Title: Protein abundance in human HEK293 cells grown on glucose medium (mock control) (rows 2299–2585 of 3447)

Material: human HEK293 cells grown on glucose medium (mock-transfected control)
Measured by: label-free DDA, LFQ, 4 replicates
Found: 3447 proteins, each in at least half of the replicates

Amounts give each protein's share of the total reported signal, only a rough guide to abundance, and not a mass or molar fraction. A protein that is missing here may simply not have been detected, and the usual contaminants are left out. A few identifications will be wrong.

2299. TMTC3, Protein O-mannosyl-transferase TMTC3: 31 ppm
2300. PPP1R9B, Neurabin-2: 31 ppm
2301. KIF22, Kinesin-like protein KIF22: 30 ppm
2302. PRKRA, Interferon-inducible double-stranded RNA-dependent protein kinase activator A: 30 ppm
2303. MRPL11, Large ribosomal subunit protein uL11m: 30 ppm
2304. MRPS27, Small ribosomal subunit protein mS27: 30 ppm
2305. ACOT9, Acyl-coenzyme A thioesterase 9, mitochondrial: 30 ppm
2306. IST1, IST1 homolog: 30 ppm
2307. BPTF, Nucleosome-remodeling factor subunit BPTF: 30 ppm
2308. GINS3, DNA replication complex GINS protein PSF3: 30 ppm
2309. FIS1, Mitochondrial fission 1 protein: 30 ppm
2310. NCAM1, Neural cell adhesion molecule 1: 30 ppm
2311. ECD, Protein ecdysoneless homolog: 30 ppm
2312. USP15, Ubiquitin carboxyl-terminal hydrolase 15: 30 ppm
2313. GNL1, Guanine nucleotide-binding protein-like 1: 30 ppm
2314. PYM1, Partner of Y14 and mago: 30 ppm
2315. TFIP11, Tuftelin-interacting protein 11: 30 ppm
2316. DERA, Deoxyribose-phosphate aldolase: 30 ppm
2317. COASY, Bifunctional coenzyme A synthase: 30 ppm
2318. GNPAT, Dihydroxyacetone phosphate acyltransferase: 30 ppm
2319. POLR3C, DNA-directed RNA polymerase III subunit RPC3: 30 ppm
2320. STRN3, Striatin-3: 30 ppm
2321. BROX, BRO1 domain-containing protein BROX: 30 ppm
2322. STAM, Signal transducing adapter molecule 1: 30 ppm
2323. GAR1, H/ACA ribonucleoprotein complex subunit 1: 30 ppm
2324. RNMT, mRNA cap guanine-N(7) methyltransferase: 30 ppm
2325. GNS, N-acetylglucosamine-6-sulfatase: 30 ppm
2326. TIMMDC1, Complex I assembly factor TIMMDC1, mitochondrial: 30 ppm
2327. SLC29A1, Equilibrative nucleoside transporter 1: 30 ppm
2328. MRPS35, Small ribosomal subunit protein mS35: 29 ppm
2329. EPS15, Epidermal growth factor receptor substrate 15: 29 ppm
2330. ANKRD28, Serine/threonine-protein phosphatase 6 regulatory ankyrin repeat subunit A: 29 ppm
2331. RBBP6, E3 ubiquitin-protein ligase RBBP6: 29 ppm
2332. ATP6AP2, Renin receptor: 29 ppm
2333. STAT1, Signal transducer and activator of transcription 1-alpha/beta: 29 ppm
2334. LARP4B, La-related protein 4B: 29 ppm
2335. PEA15, Astrocytic phosphoprotein PEA-15: 29 ppm
2336. GMPPA, Mannose-1-phosphate guanylyltransferase regulatory subunit alpha: 29 ppm
2337. MRPL53, Large ribosomal subunit protein mL53: 29 ppm
2338. NCOR1, Nuclear receptor corepressor 1: 29 ppm
2339. ALG5, Dolichyl-phosphate beta-glucosyltransferase: 29 ppm
2340. COX6C, Cytochrome c oxidase subunit 6C: 29 ppm
2341. MRPL14, Large ribosomal subunit protein uL14m: 29 ppm
2342. GOLGA3, Golgin subfamily A member 3: 29 ppm
2343. RALA, Ras-related protein Ral-A: 29 ppm
2344. RPF1, Ribosome production factor 1: 29 ppm
2345. ZNF346, Zinc finger protein 346: 29 ppm
2346. FN3KRP, Ketosamine-3-kinase: 29 ppm
2347. MON2, Protein MON2 homolog: 29 ppm
2348. ARHGEF1, Rho guanine nucleotide exchange factor 1: 29 ppm
2349. LRRFIP1, Leucine-rich repeat flightless-interacting protein 1: 29 ppm
2350. SMARCB1, SWI/SNF-related matrix-associated actin-dependent regulator of chromatin subfamily B member 1: 29 ppm
2351. LAMTOR5, Ragulator complex protein LAMTOR5: 28 ppm
2352. FOXK1, Forkhead box protein K1: 28 ppm
2353. UPF3B, Regulator of nonsense transcripts 3B: 28 ppm
2354. INF2, Inverted formin-2: 28 ppm
2355. ARID1A, AT-rich interactive domain-containing protein 1A: 28 ppm
2356. LSS, Lanosterol synthase: 28 ppm
2357. HIRIP3, HIRA-interacting protein 3: 28 ppm
2358. CC2D1A, Coiled-coil and C2 domain-containing protein 1A: 28 ppm
2359. AKAP1, A-kinase anchor protein 1, mitochondrial: 28 ppm
2360. SRP19, Signal recognition particle 19 kDa protein: 28 ppm
2361. UBL4A, Ubiquitin-like protein 4A: 28 ppm
2362. PEX19, Peroxisomal biogenesis factor 19: 28 ppm
2363. NDUFS8, NADH dehydrogenase [ubiquinone] iron-sulfur protein 8, mitochondrial: 28 ppm
2364. KIF1A, Kinesin-like protein KIF1A: 28 ppm
2365. BACC1, BPTF-associated chromatin complex component 1: 28 ppm
2366. TRIP12, E3 ubiquitin-protein ligase TRIP12: 28 ppm
2367. MAGED2, Melanoma-associated antigen D2: 28 ppm
2368. FANCD2, Fanconi anemia group D2 protein: 28 ppm
2369. RTCA, RNA 3'-terminal phosphate cyclase: 28 ppm
2370. DBT, Lipoamide acyltransferase component of branched-chain alpha-keto acid dehydrogenase complex, mitochondrial: 28 ppm
2371. POLR3D, DNA-directed RNA polymerase III subunit RPC4: 28 ppm
2372. CHMP4A, Charged multivesicular body protein 4a: 28 ppm
2373. SPC24, Kinetochore protein Spc24: 28 ppm
2374. STXBP3, Syntaxin-binding protein 3: 28 ppm
2375. CDC23, Cell division cycle protein 23 homolog: 28 ppm
2376. MRPS11, Small ribosomal subunit protein uS11m: 28 ppm
2377. CLASP2, CLIP-associating protein 2: 28 ppm
2378. NDUFS7, NADH dehydrogenase [ubiquinone] iron-sulfur protein 7, mitochondrial: 28 ppm
2379. STAMBP, STAM-binding protein: 28 ppm
2380. VPS45, Vacuolar protein sorting-associated protein 45: 28 ppm
2381. MORF4L1, Mortality factor 4-like protein 1: 28 ppm
2382. FXN, Frataxin, mitochondrial: 28 ppm
2383. DYNLT1, Dynein light chain Tctex-type 1: 28 ppm
2384. NUDCD1, NudC domain-containing protein 1: 28 ppm
2385. SNTB2, Beta-2-syntrophin: 28 ppm
2386. PAWR, PRKC apoptosis WT1 regulator protein: 28 ppm
2387. NBN, Nibrin: 28 ppm
2388. NELFB, Negative elongation factor B: 28 ppm
2389. PDK3, [Pyruvate dehydrogenase (acetyl-transferring)] kinase isozyme 3, mitochondrial: 28 ppm
2390. MSH3, DNA mismatch repair protein Msh3: 28 ppm
2391. TRRAP, Transformation/transcription domain-associated protein: 27 ppm
2392. HAUS5, HAUS augmin-like complex subunit 5: 27 ppm
2393. RIOK2, Serine/threonine-protein kinase RIO2: 27 ppm
2394. TRAFD1, TRAF-type zinc finger domain-containing protein 1: 27 ppm
2395. PPIL3, Peptidyl-prolyl cis-trans isomerase-like 3: 27 ppm
2396. RPRD2, Regulation of nuclear pre-mRNA domain-containing protein 2: 27 ppm
2397. PRKCA, Protein kinase C alpha type: 27 ppm
2398. STK4, Serine/threonine-protein kinase 4: 27 ppm
2399. CTH, Cystathionine gamma-lyase: 27 ppm
2400. ZNF428, Zinc finger protein 428: 27 ppm
2401. MRPS16, Small ribosomal subunit protein bS16m: 27 ppm
2402. CDK6, Cyclin-dependent kinase 6: 27 ppm
2403. CUTC, Copper homeostasis protein cutC homolog: 27 ppm
2404. TUBB6, Tubulin beta-6 chain: 27 ppm
2405. POGLUT3, Protein O-glucosyltransferase 3: 27 ppm
2406. MRPL27, Large ribosomal subunit protein bL27m: 27 ppm
2407. NEK9, Serine/threonine-protein kinase Nek9: 27 ppm
2408. METTL1, tRNA (guanine-N(7)-)-methyltransferase: 27 ppm
2409. UQCC2, Ubiquinol-cytochrome c reductase complex assembly factor 2: 27 ppm
2410. REEP4, Receptor expression-enhancing protein 4: 27 ppm
2411. MRPL28, Large ribosomal subunit protein bL28m: 27 ppm
2412. EPHA2, Ephrin type-A receptor 2: 27 ppm
2413. HDHD5, Haloacid dehalogenase-like hydrolase domain-containing 5: 27 ppm
2414. QDPR, Dihydropteridine reductase: 27 ppm
2415. PTBP3, Polypyrimidine tract-binding protein 3: 27 ppm
2416. MRPS25, Small ribosomal subunit protein mS25: 27 ppm
2417. UTP11, Probable U3 small nucleolar RNA-associated protein 11: 27 ppm
2418. UQCC1, Ubiquinol-cytochrome c reductase complex assembly factor 1: 27 ppm
2419. MAP7D1, MAP7 domain-containing protein 1: 27 ppm
2420. CSNK1E, Casein kinase I isoform epsilon: 27 ppm
2421. C11orf98, Uncharacterized protein C11orf98: 27 ppm
2422. CAV1, Caveolin-1: 27 ppm
2423. DCTN4, Dynactin subunit 4: 27 ppm
2424. CNPY3, Protein canopy homolog 3: 27 ppm
2425. VPS36, Vacuolar protein-sorting-associated protein 36: 27 ppm
2426. RAI14, Ankycorbin: 27 ppm
2427. COIL, Coilin: 27 ppm
2428. ATP6V1D, V-type proton ATPase subunit D: 26 ppm
2429. NIPSNAP3A, Protein NipSnap homolog 3A: 26 ppm
2430. TBC1D4, TBC1 domain family member 4: 26 ppm
2431. CAB39, Calcium-binding protein 39: 26 ppm
2432. WTAP, Pre-mRNA-splicing regulator WTAP: 26 ppm
2433. SPRYD4, SPRY domain-containing protein 4: 26 ppm
2434. LZIC, Protein LZIC: 26 ppm
2435. ERI3, ERI1 exoribonuclease 3: 26 ppm
2436. PDCD10, Programmed cell death protein 10: 26 ppm
2437. TSPYL1, Testis-specific Y-encoded-like protein 1: 26 ppm
2438. SEPHS1, Selenide, water dikinase 1: 26 ppm
2439. RAB8A/RAB8B, Ras-related protein Rab-8A: 26 ppm
2440. PALS2, Protein PALS2: 26 ppm
2441. SIRT2, NAD-dependent protein deacetylase sirtuin-2: 26 ppm
2442. LPCAT1, Lysophosphatidylcholine acyltransferase 1: 26 ppm
2443. NAA20, N-alpha-acetyltransferase 20: 26 ppm
2444. ACO1, Cytoplasmic aconitate hydratase: 26 ppm
2445. DCUN1D1, DCN1-like protein 1: 26 ppm
2446. UBXN7, UBX domain-containing protein 7: 26 ppm
2447. LYPLAL1, Lysophospholipase-like protein 1: 26 ppm
2448. REXO2, Oligoribonuclease, mitochondrial: 26 ppm
2449. ZNF512, Zinc finger protein 512: 26 ppm
2450. CHP1, Calcineurin B homologous protein 1: 26 ppm
2451. ARFGAP2, ADP-ribosylation factor GTPase-activating protein 2: 26 ppm
2452. LCLAT1, Lysocardiolipin acyltransferase 1: 26 ppm
2453. RFC1, Replication factor C subunit 1: 26 ppm
2454. GNE, Bifunctional UDP-N-acetylglucosamine 2-epimerase/N-acetylmannosamine kinase: 26 ppm
2455. MTPAP, Poly(A) RNA polymerase, mitochondrial: 26 ppm
2456. LAMTOR3, Ragulator complex protein LAMTOR3: 26 ppm
2457. RBPJ, Recombining binding protein suppressor of hairless: 26 ppm
2458. USP24, Ubiquitin carboxyl-terminal hydrolase 24: 26 ppm
2459. SCAF8, SR-related and CTD-associated factor 8: 26 ppm
2460. MARK2, Serine/threonine-protein kinase MARK2: 26 ppm
2461. RAP1GDS1, Rap1 GTPase-GDP dissociation stimulator 1: 26 ppm
2462. QTRT2, Queuine tRNA-ribosyltransferase accessory subunit 2: 26 ppm
2463. BID, BH3-interacting domain death agonist: 26 ppm
2464. SDAD1, Protein SDA1 homolog: 25 ppm
2465. DPH5, Diphthine methyl ester synthase: 25 ppm
2466. BCKDHA, 2-oxoisovalerate dehydrogenase subunit alpha, mitochondrial: 25 ppm
2467. RELA, Transcription factor p65: 25 ppm
2468. CNOT10, CCR4-NOT transcription complex subunit 10: 25 ppm
2469. CAMK2A, Calcium/calmodulin-dependent protein kinase type II subunit alpha: 25 ppm
2470. ESYT2, Extended synaptotagmin-2: 25 ppm
2471. RNASEH2B, Ribonuclease H2 subunit B: 25 ppm
2472. NAPG, Gamma-soluble NSF attachment protein: 25 ppm
2473. DTD1, D-aminoacyl-tRNA deacylase 1: 25 ppm
2474. EXOSC7, Exosome complex component RRP42: 25 ppm
2475. ACAA1, 3-ketoacyl-CoA thiolase, peroxisomal: 25 ppm
2476. WASF2, Actin-binding protein WASF2: 25 ppm
2477. NDUFV2, NADH dehydrogenase [ubiquinone] flavoprotein 2, mitochondrial: 25 ppm
2478. HMGA2, High mobility group protein HMGI-C: 25 ppm
2479. TMEM263, Transmembrane protein 263: 25 ppm
2480. IFT27, Intraflagellar transport protein 27 homolog: 25 ppm
2481. ESF1, ESF1 homolog: 25 ppm
2482. PTK7, Inactive tyrosine-protein kinase 7: 25 ppm
2483. GLDC, Glycine dehydrogenase (decarboxylating), mitochondrial: 25 ppm
2484. PTP4A2, Protein tyrosine phosphatase type IVA 2: 25 ppm
2485. MRPL40, Large ribosomal subunit protein mL40: 25 ppm
2486. SARM1, NAD(+) hydrolase SARM1: 25 ppm
2487. MAP1S, Microtubule-associated protein 1S: 25 ppm
2488. CCDC43, Coiled-coil domain-containing protein 43: 25 ppm
2489. PIH1D1, PIH1 domain-containing protein 1: 25 ppm
2490. PDXP, Chronophin: 25 ppm
2491. ADD3, Gamma-adducin: 25 ppm
2492. TIMM23/TIMM23B, Mitochondrial import inner membrane translocase subunit Tim23: 25 ppm
2493. IWS1, Protein IWS1 homolog: 25 ppm
2494. MRPL43, Large ribosomal subunit protein mL43: 25 ppm
2495. MYCBP, c-Myc-binding protein: 25 ppm
2496. PPP3CA, Protein phosphatase 3 catalytic subunit alpha: 25 ppm
2497. GEMIN6, Gem-associated protein 6: 25 ppm
2498. TRMT2A, tRNA (uracil-5-)-methyltransferase homolog A: 25 ppm
2499. NUDCD3, NudC domain-containing protein 3: 25 ppm
2500. DOLPP1, Dolichyldiphosphatase 1: 25 ppm
2501. TRMT6, tRNA (adenine(58)-N(1))-methyltransferase non-catalytic subunit TRM6: 25 ppm
2502. KAT7, Histone acetyltransferase KAT7: 24 ppm
2503. SCYL2, SCY1-like protein 2: 24 ppm
2504. CD81, CD81 antigen: 24 ppm
2505. NSD2, Histone-lysine N-methyltransferase NSD2: 24 ppm
2506. FLII, Protein flightless-1 homolog: 24 ppm
2507. ACOT13, Acyl-coenzyme A thioesterase 13: 24 ppm
2508. MRPL23, Large ribosomal subunit protein uL23m: 24 ppm
2509. RIDA, 2-iminobutanoate/2-iminopropanoate deaminase: 24 ppm
2510. ARG2, Arginase-2, mitochondrial: 24 ppm
2511. URB1, Nucleolar pre-ribosomal-associated protein 1: 24 ppm
2512. GMFB, Glia maturation factor beta: 24 ppm
2513. DNAJC11, DnaJ homolog subfamily C member 11: 24 ppm
2514. SMAD5, Mothers against decapentaplegic homolog 5: 24 ppm
2515. DCP1A, mRNA-decapping enzyme 1A: 24 ppm
2516. POLR1B, DNA-directed RNA polymerase I subunit RPA2: 24 ppm
2517. MFN2, Mitofusin-2: 24 ppm
2518. CLPTM1L, Lipid scramblase CLPTM1L: 24 ppm
2519. PIGT, GPI-anchor transamidase component PIGT: 24 ppm
2520. MAN2B1, Lysosomal alpha-mannosidase: 24 ppm
2521. NT5C2, Cytosolic purine 5'-nucleotidase: 24 ppm
2522. MGST1, Microsomal glutathione S-transferase 1: 24 ppm
2523. TMT1A, Thiol S-methyltransferase TMT1A: 24 ppm
2524. LEMD2, LEM domain-containing protein 2: 24 ppm
2525. WDR74, WD repeat-containing protein 74: 24 ppm
2526. ATAD3B, ATPase family AAA domain-containing protein 3B: 24 ppm
2527. CNOT2, CCR4-NOT transcription complex subunit 2: 24 ppm
2528. VPS4B, Vacuolar protein sorting-associated protein 4B: 24 ppm
2529. GCC2, GRIP and coiled-coil domain-containing protein 2: 24 ppm
2530. MRPS14, Small ribosomal subunit protein uS14m: 24 ppm
2531. BAIAP2L1, BAR/IMD domain-containing adapter protein 2-like 1: 24 ppm
2532. HEATR3, HEAT repeat-containing protein 3: 23 ppm
2533. CTSC, Dipeptidyl peptidase 1: 23 ppm
2534. MCAT, Malonyl-CoA-acyl carrier protein transacylase, mitochondrial: 23 ppm
2535. ZPR1, Zinc finger protein ZPR1: 23 ppm
2536. SEC24B, Protein transport protein Sec24B: 23 ppm
2537. TRNT1, CCA tRNA nucleotidyltransferase 1, mitochondrial: 23 ppm
2538. PMM2, Phosphomannomutase 2: 23 ppm
2539. AKAP8L, A-kinase anchor protein 8-like: 23 ppm
2540. DHX38, Pre-mRNA-splicing factor ATP-dependent RNA helicase PRP16: 23 ppm
2541. ITPR3, Inositol 1,4,5-trisphosphate-gated calcium channel ITPR3: 23 ppm
2542. SOAT1, Sterol O-acyltransferase 1: 23 ppm
2543. TNIK, TRAF2 and NCK-interacting protein kinase: 23 ppm
2544. DYNLL2, Dynein light chain 2, cytoplasmic: 23 ppm
2545. IFT25, Intraflagellar transport protein 25 homolog: 23 ppm
2546. NIPBL, Nipped-B-like protein: 23 ppm
2547. SDCBP, Syntenin-1: 23 ppm
2548. RLIG1, RNA ligase 1: 23 ppm
2549. GTF3C3, General transcription factor 3C polypeptide 3: 23 ppm
2550. APIP, Methylthioribulose-1-phosphate dehydratase: 23 ppm
2551. PMVK, Phosphomevalonate kinase: 23 ppm
2552. RAD18, E3 ubiquitin-protein ligase RAD18: 23 ppm
2553. OCLN, Occludin: 23 ppm
2554. PEX14, Peroxisomal membrane protein PEX14: 23 ppm
2555. CAVIN1, Caveolae-associated protein 1: 23 ppm
2556. TFCP2, Alpha-globin transcription factor CP2: 23 ppm
2557. TUBA1C, Tubulin alpha-1C chain: 23 ppm
2558. CCDC51, Mitochondrial potassium channel: 23 ppm
2559. TMX3, Protein disulfide-isomerase TMX3: 23 ppm
2560. GOLPH3, Golgi phosphoprotein 3: 23 ppm
2561. ARF6, ADP-ribosylation factor 6: 23 ppm
2562. OCRL, Inositol polyphosphate 5-phosphatase OCRL: 23 ppm
2563. LSM8, U6 snRNA-associated Sm-like protein LSm8: 23 ppm
2564. ATP5MF, ATP synthase F(0) complex subunit f, mitochondrial: 23 ppm
2565. COA4, Cytochrome c oxidase assembly factor 4 homolog, mitochondrial: 23 ppm
2566. LSR, Lipolysis-stimulated lipoprotein receptor: 23 ppm
2567. FIP1L1, Pre-mRNA 3'-end-processing factor FIP1: 23 ppm
2568. EXOC4, Exocyst complex component 4: 23 ppm
2569. UTP3, Something about silencing protein 10: 23 ppm
2570. WDR4, tRNA (guanine-N(7)-)-methyltransferase non-catalytic subunit WDR4: 23 ppm
2571. DCPS, m7GpppX diphosphatase: 23 ppm
2572. DIP2B, Disco-interacting protein 2 homolog B: 23 ppm
2573. MAP2K4, Dual specificity mitogen-activated protein kinase kinase 4: 23 ppm
2574. BRD3, Bromodomain-containing protein 3: 23 ppm
2575. PURA, Transcriptional activator protein Pur-alpha: 23 ppm
2576. MMGT1, ER membrane protein complex subunit 5: 23 ppm
2577. ILVBL, 2-hydroxyacyl-CoA lyase 2: 23 ppm
2578. WDR48, WD repeat-containing protein 48: 23 ppm
2579. NDC1, Nucleoporin NDC1: 23 ppm
2580. STRN4, Striatin-4: 23 ppm
2581. SPAG7, Sperm-associated antigen 7: 23 ppm
2582. RMDN3, Regulator of microtubule dynamics protein 3: 23 ppm
2583. TRIM24, Transcription intermediary factor 1-alpha: 23 ppm
2584. NCAPG2, Condensin-2 complex subunit G2: 23 ppm
2585. TRMT61A, tRNA (adenine(58)-N(1))-methyltransferase catalytic subunit TRMT61A: 22 ppm